## VOPP1 – WW domain binding protein VOPP1, Homo sapiens

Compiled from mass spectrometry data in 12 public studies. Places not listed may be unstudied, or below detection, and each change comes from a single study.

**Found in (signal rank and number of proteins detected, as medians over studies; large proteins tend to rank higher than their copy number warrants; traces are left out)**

- MDA-MB-468 cells; #4700 of 6700 (1 study)

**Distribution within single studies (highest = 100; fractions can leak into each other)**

- MDA-MB-468 cells 100, BT-549 cells 74, SUM185PE cells 43, HCC1937 cells 40, down to HCC2157 cells 25

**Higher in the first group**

- Torin plus ATR inhibitor vs Torin alone, in cultured human cells (FamC set): 2.7× (n=4)
- Torin plus ATR inhibitor vs Torin alone, in cultured human cells (FamB set): 2.1× (n=4)
- MYLIP knockdown vs non-targeting control, in lysosomes isolated by Lyso-IP from human K562 CRISPRi cells (total lysosomal extract): 1.7× (n=3)
- ATP6V1E1 knockdown vs non-targeting control, in lysosomes isolated by Lyso-IP from human K562 CRISPRi cells (total lysosomal extract): 3.4× (n=3)
- 10 µM TBBPA vs DMSO (8 days), in in vitro differentiated human SGBS adipocytes: 2.8× (n=4)
- DOT1L inhibitor plus EZH2 inhibitor vs DMSO, in human SU-DHL-6 diffuse large B cell lymphoma cells: 2.2× (n=4)
- chloroquine vs untreated, in small extracellular vesicles from human triple-negative breast cancer cells: 2× (n=3)

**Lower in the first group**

- Torin vs DMSO, in cultured human cells (FamC set): 1.4× (n=4)
- gefitinib-resistant HCC827/GR vs parental HCC827, in human HCC827 lung adenocarcinoma cells: 2.9× (n=3)
- serum starvation (0.01% FBS, 1 day) vs complete medium, in proliferative early-passage human IMR90 lung fibroblasts: 1.6× (n=3)
- iPSC 201B7 vs parental dermal fibroblasts, in human induced pluripotent stem cells 201B7 vs human dermal fibroblasts HDF1388 in culture: quantified only in Fibroblasts (n=3)
- A-83-01 vs no inhibitor, both with TGFb, in human LX2 hepatic stellate cells: 1.8× (n=3)

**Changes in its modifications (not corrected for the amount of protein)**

- S99 phosphorylation (Q96AW1): 10% serum (10 min) vs untreated, in human cardiac myocytes (HCM) in culture: 10× higher (n=4)